Transcriptional regulator OruR (oruR), Pseudomonas aeruginosa [A0A0H2Z6T3]

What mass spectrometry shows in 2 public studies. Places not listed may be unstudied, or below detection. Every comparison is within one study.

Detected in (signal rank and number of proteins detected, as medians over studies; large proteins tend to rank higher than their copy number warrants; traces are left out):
• cultured cells  #2700 of 4100 (1 study)

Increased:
• Pseudomonas aeruginosa UCBPP-PA14 cells in MOPS minimal medium | transition to carbon starvation (immediately after switch) vs 48 h nitrogen starvation | 1.7x (n=4)
• Pseudomonas aeruginosa UCBPP-PA14 cells in MOPS minimal medium | 24 h carbon starvation (after nitrogen starvation) vs 48 h nitrogen starvation | 1.9x (n=4)
• Pseudomonas aeruginosa UCBPP-PA14 cells in MOPS minimal medium | nutrient-replete growth vs 48 h nitrogen starvation | 3x (n=4)